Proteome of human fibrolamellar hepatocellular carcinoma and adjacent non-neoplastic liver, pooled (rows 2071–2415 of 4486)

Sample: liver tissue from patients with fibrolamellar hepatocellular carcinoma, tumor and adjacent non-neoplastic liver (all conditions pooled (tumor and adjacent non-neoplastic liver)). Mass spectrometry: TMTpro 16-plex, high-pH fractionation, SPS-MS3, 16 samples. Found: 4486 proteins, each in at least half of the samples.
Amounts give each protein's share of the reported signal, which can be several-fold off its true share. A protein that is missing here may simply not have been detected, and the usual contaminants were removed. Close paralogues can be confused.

- ACSL3 (Fatty acid CoA ligase Acsl3) [64 ppm]
- TIMM23/TIMM23B (Mitochondrial import inner membrane translocase subunit Tim23) [64 ppm]
- STEAP4 (Metalloreductase STEAP4) [64 ppm]
- DEPTOR (DEP domain-containing mTOR-interacting protein) [64 ppm]
- SCAMP3 (Secretory carrier-associated membrane protein 3) [64 ppm]
- PGRMC2 (Membrane-associated progesterone receptor component 2) [64 ppm]
- EPN1 (Epsin-1) [64 ppm]
- TAT (Tyrosine aminotransferase) [64 ppm]
- MVD (Diphosphomevalonate decarboxylase) [64 ppm]
- PROS1 (Vitamin K-dependent protein S) [64 ppm]
- PFKFB1 (6-phosphofructo-2-kinase/fructose-2,6-bisphosphatase 1) [64 ppm]
- ITGAV (Integrin alpha-V) [63 ppm]
- PRPS1 (Ribose-phosphate pyrophosphokinase 1) [63 ppm]
- USP10 (Ubiquitin carboxyl-terminal hydrolase 10) [63 ppm]
- COL3A1 (Collagen alpha-1(III) chain) [63 ppm]
- COMMD10 (COMM domain-containing protein 10) [63 ppm]
- SART1 (U4/U6.U5 tri-snRNP-associated protein 1) [63 ppm]
- PUDP (Pseudouridine-5'-phosphatase) [63 ppm]
- COA6 (Cytochrome c oxidase assembly factor 6 homolog) [63 ppm]
- MAP2K1 (Dual specificity mitogen-activated protein kinase kinase 1) [63 ppm]
- FUNDC2 (FUN14 domain-containing protein 2) [63 ppm]
- S100A16 (Protein S100-A16) [63 ppm]
- GNPAT (Dihydroxyacetone phosphate acyltransferase) [63 ppm]
- HP1BP3 (Heterochromatin protein 1-binding protein 3) [63 ppm]
- BAX (Apoptosis regulator BAX) [63 ppm]
- REEP5 (Receptor expression-enhancing protein 5) [63 ppm]
- PLBD2 (Putative phospholipase B-like 2) [63 ppm]
- NDUFAF7 (Protein arginine methyltransferase NDUFAF7, mitochondrial) [63 ppm]
- PDK3 ([Pyruvate dehydrogenase (acetyl-transferring)] kinase isozyme 3, mitochondrial) [63 ppm]
- SDF4 (45 kDa calcium-binding protein) [63 ppm]
- SETD3 (Actin-histidine N-methyltransferase) [63 ppm]
- IRAG1 (Inositol 1,4,5-triphosphate receptor associated 1) [63 ppm]
- HK3 (Hexokinase-3) [63 ppm]
- SGPL1 (Sphingosine-1-phosphate lyase 1) [63 ppm]
- MTM1 (Myotubularin) [62 ppm]
- RHOG (Rho-related GTP-binding protein RhoG) [62 ppm]
- BAG3 (BAG family molecular chaperone regulator 3) [62 ppm]
- BUB3 (Mitotic checkpoint protein BUB3) [62 ppm]
- FNTA (Protein farnesyltransferase/geranylgeranyltransferase type-1 subunit alpha) [62 ppm]
- SERPINA6 (Corticosteroid-binding globulin) [62 ppm]
- ANXA13 (Annexin A13) [62 ppm]
- NAT10 (RNA cytidine acetyltransferase) [62 ppm]
- ENPEP (Glutamyl aminopeptidase) [62 ppm]
- COL4A2 (Collagen alpha-2(IV) chain) [62 ppm]
- TPSAB1/TPSB2 (Tryptase alpha/beta-1) [62 ppm]
- ASCC3 (Activating signal cointegrator 1 complex subunit 3) [62 ppm]
- SUPV3L1 (ATP-dependent RNA helicase SUPV3L1, mitochondrial) [62 ppm]
- H1-5 (Histone H1.5) [62 ppm]
- MTARC1 (Mitochondrial amidoxime-reducing component 1) [62 ppm]
- SCO2 (Protein SCO2 homolog, mitochondrial) [62 ppm]
- GNAS (Guanine nucleotide-binding protein G(s) subunit alpha isoforms XLas) [61 ppm]
- CDV3 (Protein CDV3 homolog) [61 ppm]
- VSNL1 (Visinin-like protein 1) [61 ppm]
- SNF8 (Vacuolar-sorting protein SNF8) [61 ppm]
- DENND10P1/DENND10 (Putative DENN domain-containing protein 10 B) [61 ppm]
- BCAP29 (B-cell receptor-associated protein 29) [61 ppm]
- SNCA (Alpha-synuclein) [61 ppm]
- PPM1F (Protein phosphatase 1F) [61 ppm]
- FCGRT (IgG receptor FcRn large subunit p51) [61 ppm]
- SRP9 (Signal recognition particle 9 kDa protein) [61 ppm]
- EIF4E (Eukaryotic translation initiation factor 4E) [61 ppm]
- RAB5B (Ras-related protein Rab-5B) [61 ppm]
- FMR1 (Fragile X messenger ribonucleoprotein 1) [61 ppm]
- ASPDH (Aspartate dehydrogenase domain-containing protein) [61 ppm]
- PIN4 (Peptidyl-prolyl cis-trans isomerase NIMA-interacting 4) [61 ppm]
- CCDC25 (Coiled-coil domain-containing protein 25) [60 ppm]
- CD2AP (CD2-associated protein) [60 ppm]
- CRIP2 (Cysteine-rich protein 2) [60 ppm]
- QNG1 (Queuosine 5'-phosphate N-glycosylase/hydrolase) [60 ppm]
- RP2 (Protein XRP2) [60 ppm]
- PRPF4 (U4/U6 small nuclear ribonucleoprotein Prp4) [60 ppm]
- TBC1D5 (TBC1 domain family member 5) [60 ppm]
- CYP51A1 (Lanosterol 14-alpha demethylase) [60 ppm]
- TBC1D9B (TBC1 domain family member 9B) [60 ppm]
- FGL2 (Fibroleukin) [60 ppm]
- CUL4A (Cullin-4A) [60 ppm]
- CCDC93 (Coiled-coil domain-containing protein 93) [60 ppm]
- CARHSP1 (Calcium-regulated heat-stable protein 1) [60 ppm]
- TM9SF4 (Transmembrane 9 superfamily member 4) [60 ppm]
- CD5L (CD5 antigen-like) [60 ppm]
- ANKFY1 (Rabankyrin-5) [60 ppm]
- CSNK2A2 (Casein kinase II subunit alpha') [60 ppm]
- PDHX (Pyruvate dehydrogenase protein X component, mitochondrial) [59 ppm]
- DEK (Protein DEK) [59 ppm]
- SNRPA1 (U2 small nuclear ribonucleoprotein A') [59 ppm]
- BZW2 (eIF5-mimic protein 1) [59 ppm]
- EHD3 (EH domain-containing protein 3) [59 ppm]
- COG3 (Conserved oligomeric Golgi complex subunit 3) [59 ppm]
- NUBPL (Iron-sulfur cluster transfer protein NUBPL) [59 ppm]
- HMGN5 (High mobility group nucleosome-binding domain-containing protein 5) [59 ppm]
- PDCD10 (Programmed cell death protein 10) [59 ppm]
- MRPL38 (Large ribosomal subunit protein mL38) [59 ppm]
- HMGB2 (High mobility group protein B2) [59 ppm]
- FNBP1 (Formin-binding protein 1) [59 ppm]
- CPNE1 (Copine-1) [59 ppm]
- FKBP1A (Peptidyl-prolyl cis-trans isomerase FKBP1A) [59 ppm]
- KRT19 (Keratin, type I cytoskeletal 19) [58 ppm]
- MRPS27 (Small ribosomal subunit protein mS27) [58 ppm]
- NUDT6 (Nucleoside diphosphate-linked moiety X motif 6) [58 ppm]
- TMEM14C (Transmembrane protein 14C) [58 ppm]
- PAPSS1 (Bifunctional 3'-phosphoadenosine 5'-phosphosulfate synthase 1) [58 ppm]
- CNOT1 (CCR4-NOT transcription complex subunit 1) [58 ppm]
- PDS5B (Sister chromatid cohesion protein PDS5 homolog B) [58 ppm]
- RSL1D1 (Ribosomal L1 domain-containing protein 1) [58 ppm]
- PAIP1 (Polyadenylate-binding protein-interacting protein 1) [58 ppm]
- COPS8 (COP9 signalosome complex subunit 8) [58 ppm]
- TBL2 (Transducin beta-like protein 2) [58 ppm]
- SLC25A46 (Mitochondrial outer membrane protein SLC25A46) [58 ppm]
- MIPEP (Mitochondrial intermediate peptidase) [58 ppm]
- GLYATL1 (Glycine N-acyltransferase-like protein 1) [58 ppm]
- RPL22 (Large ribosomal subunit protein eL22) [58 ppm]
- TMED1 (Transmembrane emp24 domain-containing protein 1) [58 ppm]
- BCAM (Basal cell adhesion molecule) [58 ppm]
- ATP6V1D (V-type proton ATPase subunit D) [58 ppm]
- DHCR7 (7-dehydrocholesterol reductase) [58 ppm]
- CPVL (Probable serine carboxypeptidase CPVL) [58 ppm]
- CUL1 (Cullin-1) [57 ppm]
- PBDC1 (Protein PBDC1) [57 ppm]
- YKT6 (Synaptobrevin homolog YKT6) [57 ppm]
- SPG7 (Mitochondrial inner membrane m-AAA protease component paraplegin) [57 ppm]
- ATP2B1 (Plasma membrane calcium-transporting ATPase 1) [57 ppm]
- L3HYPDH (Trans-3-hydroxy-L-proline dehydratase) [57 ppm]
- RBBP9 (Serine hydrolase RBBP9) [57 ppm]
- GM2A (Ganglioside GM2 activator) [57 ppm]
- TRNT1 (CCA tRNA nucleotidyltransferase 1, mitochondrial) [57 ppm]
- NOP2 (28S rRNA (cytosine(4447)-C(5))-methyltransferase) [57 ppm]
- FCHO2 (F-BAR domain only protein 2) [57 ppm]
- AEBP1 (Adipocyte enhancer-binding protein 1) [57 ppm]
- SDR39U1 (Epimerase family protein SDR39U1) [57 ppm]
- FUCA2 (Plasma alpha-L-fucosidase) [57 ppm]
- NUP133 (Nuclear pore complex protein Nup133) [57 ppm]
- RRAGC/RRAGD (Ras-related GTP-binding protein C) [57 ppm]
- AIF1 (Allograft inflammatory factor 1) [57 ppm]
- G3BP2 (Ras GTPase-activating protein-binding protein 2) [57 ppm]
- BCO2 (Carotenoid-cleaving dioxygenase, mitochondrial) [57 ppm]
- TFAM (Transcription factor A, mitochondrial) [57 ppm]
- TBCD (Tubulin-specific chaperone D) [57 ppm]
- RPS15 (Small ribosomal subunit protein uS19) [57 ppm]
- STX7 (Syntaxin-7) [56 ppm]
- FAM107B (Protein FAM107B) [56 ppm]
- DDI2 (Protein DDI1 homolog 2) [56 ppm]
- FTSJ3 (pre-rRNA 2'-O-ribose RNA methyltransferase FTSJ3) [56 ppm]
- SMARCA5 (SWI/SNF-related matrix-associated actin-dependent regulator of chromatin subfamily A member 5) [56 ppm]
- VPS36 (Vacuolar protein-sorting-associated protein 36) [56 ppm]
- WDFY1 (WD repeat and FYVE domain-containing protein 1) [56 ppm]
- IGFALS (Insulin-like growth factor-binding protein complex acid labile subunit) [56 ppm]
- CSTF3 (Cleavage stimulation factor subunit 3) [56 ppm]
- MOV10 (Helicase MOV-10) [56 ppm]
- IAH1 (Isoamyl acetate-hydrolyzing esterase 1 homolog) [56 ppm]
- PYCARD (Apoptosis-associated speck-like protein containing a CARD) [56 ppm]
- CPSF6 (Cleavage and polyadenylation specificity factor subunit 6) [56 ppm]
- TNPO3 (Transportin-3) [56 ppm]
- C8B (Complement component C8 beta chain) [56 ppm]
- TRIM26 (Tripartite motif-containing protein 26) [56 ppm]
- COQ6 (Ubiquinone biosynthesis monooxygenase COQ6, mitochondrial) [56 ppm]
- DIS3 (Exosome complex exonuclease RRP44) [56 ppm]
- HPCAL1/HPCA (Hippocalcin-like protein 1) [56 ppm]
- NMD3 (60S ribosomal export protein NMD3) [56 ppm]
- HMOX1 (Heme oxygenase 1) [56 ppm]
- BCS1L (Mitochondrial chaperone BCS1) [56 ppm]
- THOP1 (Thimet oligopeptidase) [55 ppm]
- EML1 (Echinoderm microtubule-associated protein-like 1) [55 ppm]
- BOLA2 (BolA-like protein 2) [55 ppm]
- CKMT1A (Creatine kinase U-type, mitochondrial) [55 ppm]
- AFMID (Kynurenine formamidase) [55 ppm]
- TPD52 (Tumor protein D52) [55 ppm]
- ERC1 (ELKS/Rab6-interacting/CAST family member 1) [55 ppm]
- GPX3 (Glutathione peroxidase 3) [55 ppm]
- FUS (RNA-binding protein FUS) [55 ppm]
- SYAP1 (Synapse-associated protein 1) [55 ppm]
- DHRS3 (Short-chain dehydrogenase/reductase 3) [55 ppm]
- CLPB (Mitochondrial disaggregase) [55 ppm]
- NT5C (5'(3')-deoxyribonucleotidase, cytosolic type) [55 ppm]
- HCFC1 (Host cell factor 1) [55 ppm]
- LYPLA1 (Acyl-protein thioesterase 1) [55 ppm]
- FKBP8 (Peptidyl-prolyl cis-trans isomerase FKBP8) [55 ppm]
- ARL8B (ADP-ribosylation factor-like protein 8B) [55 ppm]
- UBXN6 (UBX domain-containing protein 6) [55 ppm]
- STX12 (Syntaxin-12) [55 ppm]
- SLC39A14 (Metal cation symporter ZIP14) [54 ppm]
- LANCL1 (Glutathione S-transferase LANCL1) [54 ppm]
- RPL14 (Large ribosomal subunit protein eL14) [54 ppm]
- MPO (Myeloperoxidase) [54 ppm]
- BPGM (Bisphosphoglycerate mutase) [54 ppm]
- MESD (LRP chaperone MESD) [54 ppm]
- FBN1 (Fibrillin-1) [54 ppm]
- EXOC8 (Exocyst complex component 8) [54 ppm]
- CRK (Adapter molecule crk) [54 ppm]
- ATP5F1D (ATP synthase F(1) complex subunit delta, mitochondrial) [54 ppm]
- RAB32 (Ras-related protein Rab-32) [54 ppm]
- FDX1 (Adrenodoxin, mitochondrial) [54 ppm]
- IFI35 (Interferon-induced 35 kDa protein) [54 ppm]
- COQ8A (Atypical kinase COQ8A, mitochondrial) [54 ppm]
- ARHGEF1 (Rho guanine nucleotide exchange factor 1) [54 ppm]
- STXBP3 (Syntaxin-binding protein 3) [54 ppm]
- STT3B (Dolichyl-diphosphooligosaccharide--protein glycosyltransferase subunit STT3B) [54 ppm]
- STK4/STK3 (Serine/threonine-protein kinase 4) [54 ppm]
- SUPT16H (FACT complex subunit SPT16) [54 ppm]
- COPZ1 (Coatomer subunit zeta-1) [54 ppm]
- FOLR2 (Folate receptor beta) [54 ppm]
- RCC2 (Protein RCC2) [54 ppm]
- AARS2 (Alanine--tRNA ligase, mitochondrial) [54 ppm]
- CD81 (CD81 antigen) [54 ppm]
- LONP2 (Lon protease homolog 2, peroxisomal) [53 ppm]
- PANK4 (4'-phosphopantetheine phosphatase) [53 ppm]
- MAN2C1 (Alpha-mannosidase 2C1) [53 ppm]
- CLPTM1 (Putative lipid scramblase CLPTM1) [53 ppm]
- SARNP (SAP domain-containing ribonucleoprotein) [53 ppm]
- COPS2 (COP9 signalosome complex subunit 2) [53 ppm]
- NRAS/KRAS/HRAS (GTPase NRas) [53 ppm]
- SEC16A (Protein transport protein Sec16A) [53 ppm]
- ADSS1 (Adenylosuccinate synthetase isozyme 1) [53 ppm]
- HIP1 (Huntingtin-interacting protein 1) [53 ppm]
- SNX27 (Sorting nexin-27) [53 ppm]
- TUBA4A (Tubulin alpha-4A chain) [53 ppm]
- PIK3R1 (Phosphatidylinositol 3-kinase regulatory subunit alpha) [53 ppm]
- LYN (Tyrosine-protein kinase Lyn) [53 ppm]
- ERMP1 (Endoplasmic reticulum metallopeptidase 1) [53 ppm]
- PIP4K2A (Phosphatidylinositol 5-phosphate 4-kinase type-2 alpha) [53 ppm]
- ABRAXAS2 (BRISC complex subunit Abraxas 2) [53 ppm]
- TACO1 (Translational activator of cytochrome c oxidase 1) [53 ppm]
- SPCS2 (Signal peptidase complex subunit 2) [52 ppm]
- GCSH (Glycine cleavage system H protein, mitochondrial) [52 ppm]
- ERG28 (Ergosterol biosynthetic protein 28 homolog) [52 ppm]
- S100A4 (Protein S100-A4) [52 ppm]
- MBL2 (Mannose-binding protein C) [52 ppm]
- TXNDC17 (Thioredoxin domain-containing protein 17) [52 ppm]
- SELENOO (Protein adenylyltransferase SelO, mitochondrial) [52 ppm]
- GPD2 (Glycerol-3-phosphate dehydrogenase, mitochondrial) [52 ppm]
- MRPL44 (Large ribosomal subunit protein mL44) [52 ppm]
- DOCK1 (Dedicator of cytokinesis protein 1) [52 ppm]
- TRIOBP (TRIO and F-actin-binding protein) [52 ppm]
- PLD3 (5'-3' exonuclease PLD3) [52 ppm]
- GSTM1 (Glutathione S-transferase Mu 1) [52 ppm]
- TMEM214 (Transmembrane protein 214) [52 ppm]
- C2 (Complement C2) [52 ppm]
- LZIC (Protein LZIC) [52 ppm]
- TXNDC12 (Thioredoxin domain-containing protein 12) [52 ppm]
- CEMIP2 (Cell surface hyaluronidase CEMIP2) [52 ppm]
- ABCB7 (Iron-sulfur clusters transporter ABCB7, mitochondrial) [52 ppm]
- PXMP2 (Peroxisomal membrane protein 2) [52 ppm]
- LAMP2 (Lysosome-associated membrane glycoprotein 2) [52 ppm]
- VAV2 (Guanine nucleotide exchange factor VAV2) [52 ppm]
- NIF3L1 (NIF3-like protein 1) [52 ppm]
- VTA1 (Vacuolar protein sorting-associated protein VTA1 homolog) [51 ppm]
- ASGR1 (Asialoglycoprotein receptor 1) [51 ppm]
- DDX42 (ATP-dependent RNA helicase DDX42) [51 ppm]
- VPS33A (Vacuolar protein sorting-associated protein 33A) [51 ppm]
- GLYCTK (Glycerate kinase) [51 ppm]
- TLN2 (Talin-2) [51 ppm]
- PRRC2C (Protein PRRC2C) [51 ppm]
- HSPA12A (Heat shock 70 kDa protein 12A) [51 ppm]
- DENR (Density-regulated protein) [51 ppm]
- SWAP70 (Switch-associated protein 70) [51 ppm]
- GMFB (Glia maturation factor beta) [51 ppm]
- SH3KBP1 (SH3 domain-containing kinase-binding protein 1) [51 ppm]
- S100A13 (Protein S100-A13) [51 ppm]
- ABCB1 (ATP-dependent translocase ABCB1) [51 ppm]
- IPO4 (Importin-4) [51 ppm]
- IGHV3-30-5/IGHV3-30/IGHV3-23 (Immunoglobulin heavy variable 3-30-5) [51 ppm]
- SYNPO2 (Synaptopodin-2) [51 ppm]
- TPPP3 (Tubulin polymerization-promoting protein family member 3) [51 ppm]
- MSRB2 (Methionine-R-sulfoxide reductase B2, mitochondrial) [51 ppm]
- PLCB3 (1-phosphatidylinositol 4,5-bisphosphate phosphodiesterase beta-3) [51 ppm]
- ARFGAP3 (ADP-ribosylation factor GTPase-activating protein 3) [51 ppm]
- VPS16 (Vacuolar protein sorting-associated protein 16 homolog) [51 ppm]
- NECAP2 (Adaptin ear-binding coat-associated protein 2) [51 ppm]
- ADPRS (ADP-ribosylhydrolase ARH3) [51 ppm]
- HDHD2 (Haloacid dehalogenase-like hydrolase domain-containing protein 2) [51 ppm]
- CPN2 (Carboxypeptidase N subunit 2) [51 ppm]
- DDRGK1 (DDRGK domain-containing protein 1) [50 ppm]
- CCDC6 (Coiled-coil domain-containing protein 6) [50 ppm]
- SON (Protein SON) [50 ppm]
- GNL1 (Guanine nucleotide-binding protein-like 1) [50 ppm]
- ARHGAP17 (Rho GTPase-activating protein 17) [50 ppm]
- PPP6R2 (Serine/threonine-protein phosphatase 6 regulatory subunit 2) [50 ppm]
- NMI (N-myc-interactor) [50 ppm]
- PXDN (Peroxidasin homolog) [50 ppm]
- HDAC6 (Protein deacetylase HDAC6) [50 ppm]
- ANXA3 (Annexin A3) [50 ppm]
- UBLCP1 (Ubiquitin-like domain-containing CTD phosphatase 1) [50 ppm]
- PBXIP1 (Pre-B-cell leukemia transcription factor-interacting protein 1) [50 ppm]
- MTX1 (Metaxin-1) [50 ppm]
- DHODH (Dihydroorotate dehydrogenase (quinone), mitochondrial) [50 ppm]
- TM9SF3 (Transmembrane 9 superfamily member 3) [50 ppm]
- ENG (Endoglin) [50 ppm]
- TBCEL (Tubulin-specific chaperone cofactor E-like protein) [50 ppm]
- EIF2AK2 (Interferon-induced, double-stranded RNA-activated protein kinase) [50 ppm]
- ARSL (Arylsulfatase L) [50 ppm]
- UROC1 (Urocanate hydratase) [50 ppm]
- OPTN (Optineurin) [50 ppm]
- EHBP1 (EH domain-binding protein 1) [50 ppm]
- PACSIN3 (Protein kinase C and casein kinase substrate in neurons protein 3) [49 ppm]
- UQCC2 (Ubiquinol-cytochrome c reductase complex assembly factor 2) [49 ppm]
- VPS26B (Vacuolar protein sorting-associated protein 26B) [49 ppm]
- CNOT3 (CCR4-NOT transcription complex subunit 3) [49 ppm]
- NDUFS5 (NADH dehydrogenase [ubiquinone] iron-sulfur protein 5) [49 ppm]
- CUTA (Protein CutA) [49 ppm]
- ABCA8 (ABC-type organic anion transporter ABCA8) [49 ppm]
- ZFYVE19 (Abscission/NoCut checkpoint regulator) [49 ppm]
- EMC1 (ER membrane protein complex subunit 1) [49 ppm]
- MGAT1 (Alpha-1,3-mannosyl-glycoprotein 2-beta-N-acetylglucosaminyltransferase) [49 ppm]
- STMN1 (Stathmin) [49 ppm]
- NUP54 (Nucleoporin p54) [49 ppm]
- RAB13 (Ras-related protein Rab-13) [49 ppm]
- DCAF8 (DDB1- and CUL4-associated factor 8) [49 ppm]
- PDS5A (Sister chromatid cohesion protein PDS5 homolog A) [49 ppm]
- METAP1 (Methionine aminopeptidase 1) [49 ppm]
- SCAF4 (SR-related and CTD-associated factor 4) [49 ppm]
- CLASP1 (CLIP-associating protein 1) [49 ppm]
- PECAM1 (Platelet endothelial cell adhesion molecule) [49 ppm]
- MRPS22 (Small ribosomal subunit protein mS22) [49 ppm]
- CDC5L (Cell division cycle 5-like protein) [49 ppm]
- NUP50 (Nuclear pore complex protein Nup50) [49 ppm]
- CFHR2 (Complement factor H-related protein 2) [49 ppm]
- RAP1B/RAP1BL (Ras-related protein Rap-1b) [49 ppm]
- PLXNB2 (Plexin-B2) [49 ppm]
- GAPVD1 (GTPase-activating protein and VPS9 domain-containing protein 1) [48 ppm]
- HSPA2 (Heat shock-related 70 kDa protein 2) [48 ppm]
- VPS52 (Vacuolar protein sorting-associated protein 52 homolog) [48 ppm]
- DAAM2 (Disheveled-associated activator of morphogenesis 2) [48 ppm]
- NIPSNAP2 (Protein NipSnap homolog 2) [48 ppm]
- B2M (Beta-2-microglobulin) [48 ppm]
- LARP7 (La-related protein 7) [48 ppm]
- CRYM (Ketimine reductase mu-crystallin) [48 ppm]
- CCAR1 (Cell division cycle and apoptosis regulator protein 1) [48 ppm]
- NIBAN1 (Protein Niban 1) [48 ppm]
- LSM2 (U6 snRNA-associated Sm-like protein LSm2) [48 ppm]
- TMOD1 (Tropomodulin-1) [48 ppm]
- GIPC2 (PDZ domain-containing protein GIPC2) [48 ppm]
- MUC13 (Mucin-13) [48 ppm]
- CSTF2/CSTF2T (Cleavage stimulation factor subunit 2) [48 ppm]
- PARP14 (Protein mono-ADP-ribosyltransferase PARP14) [48 ppm]
- UFD1 (Ubiquitin recognition factor in ER-associated degradation protein 1) [48 ppm]
- RAB3GAP1 (Rab3 GTPase-activating protein catalytic subunit) [48 ppm]
- MRPS9 (Small ribosomal subunit protein uS9m) [48 ppm]
- SNX4 (Sorting nexin-4) [48 ppm]
- GNAI3 (Guanine nucleotide-binding protein G(i) subunit alpha-3) [48 ppm]
- EIF4H (Eukaryotic translation initiation factor 4H) [47 ppm]
- MCU (Calcium uniporter protein, mitochondrial) [47 ppm]
- ZC3H15 (Zinc finger CCCH domain-containing protein 15) [47 ppm]
- GSDMA (Gasdermin-A) [47 ppm]
- PRKAB2 (5'-AMP-activated protein kinase subunit beta-2) [47 ppm]
- STX4 (Syntaxin-4) [47 ppm]
- ELOC (Elongin-C) [47 ppm]